# Polar metabolites in Xenopus tropicalis tail 24 h versus 0 h after amputation (negative-ion HILIC)

Stage 41–43 Xenopus tropicalis tadpoles had the posterior third of the tail amputated. Stump tissue 250 µm anterior to the wound was collected immediately, or 24 h later together with the regenerating tissue, and pooled from 25 animals per sample. By this time a regeneration bud is forming and immune cells have gathered at the wound. Polar metabolites were measured by targeted HILIC LC-MS/MS in negative-ion mode.

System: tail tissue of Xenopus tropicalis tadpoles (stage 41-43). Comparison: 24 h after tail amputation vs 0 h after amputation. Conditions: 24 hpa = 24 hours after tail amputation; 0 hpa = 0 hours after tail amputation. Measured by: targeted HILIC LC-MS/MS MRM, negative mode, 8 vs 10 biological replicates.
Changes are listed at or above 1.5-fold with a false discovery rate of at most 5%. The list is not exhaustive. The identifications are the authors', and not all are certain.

Of 48 compounds compared, 2 were higher and 1 lower in “24 hpa” than in “0 hpa”.

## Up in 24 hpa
Itaconic acid; 1.9x, 8/8 agree
Glucuronic acid; 1.7x, 8/8 agree

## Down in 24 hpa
Pantothenic acid; 1.6x, 8/8 agree

Itaconate, made by activated macrophages and linked to inflammation, is higher at 24 h, as is glucuronic acid. Pantothenic acid, the precursor of coenzyme A, is lower. The 24 h sample includes newly formed regenerate, so tissue composition also differs.